## Daphnia magna APZ42_033549 (Sulfotransferase family cytosolic 1B member) [A0A164KZM7]

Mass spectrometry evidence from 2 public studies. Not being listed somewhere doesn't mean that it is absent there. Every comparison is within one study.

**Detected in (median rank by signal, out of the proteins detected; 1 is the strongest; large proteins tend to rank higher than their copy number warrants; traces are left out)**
  gut: rank 620 of 5000 (1 study)
  whole body: rank 810 of 4400 (1 study)
  whole organism: rank 1400 of 2300 (1 study)